Galactose 6-phosphate

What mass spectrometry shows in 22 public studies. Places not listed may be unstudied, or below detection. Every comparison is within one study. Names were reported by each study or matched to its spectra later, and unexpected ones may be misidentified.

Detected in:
* liver (Mus musculus) | 5 studies
* leaf (Arabidopsis thaliana) | 2 studies
* cultured cells (Escherichia coli) | 2 studies
* heart (Mus musculus) | 2 studies
* blood serum (Mus musculus) | 2 studies
* bulb (Allium sativum) | 1 study
* seedling shoots (Arabidopsis thaliana) | 1 study
* inflorescence (Arabidopsis thaliana) | 1 study
* root (Arabidopsis thaliana) | 1 study
* cultured cells (Auxenochlorella protothecoides) | 1 study
* blood plasma (Bos taurus) | 1 study
* uterine fluid (Bos taurus) | 1 study
* fruit (Fragaria x ananassa) | 1 study
* MDA-MB-468 cells (Homo sapiens) | 1 study
* blood plasma (Homo sapiens) | 1 study
* liver (Homo sapiens) | 1 study
* feces (Homo sapiens) | 1 study
* leaf (Lactuca sativa) | 1 study
* pupa (Megachile rotundata) | 1 study
* kidney (Mus musculus) | 1 study
* lung (Mus musculus) | 1 study
* colon mucosa (Mus musculus) | 1 study
* infected red blood cells (Plasmodium falciparum with Homo sapiens) | 1 study
* heart (Rattus norvegicus) | 1 study
* liver (Rattus norvegicus) | 1 study
* blood serum (Rattus norvegicus) | 1 study
* esophageal epithelium (Rattus norvegicus) | 1 study
* cultured cells (Salmonella enterica) | 1 study
* fruit (Solanum lycopersicum) | 1 study

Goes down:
* ridA Rid2 Rid7 triple knockout vs wild type [Salmonella enterica cells grown in M9 minimal medium]: 2.1x (n=6)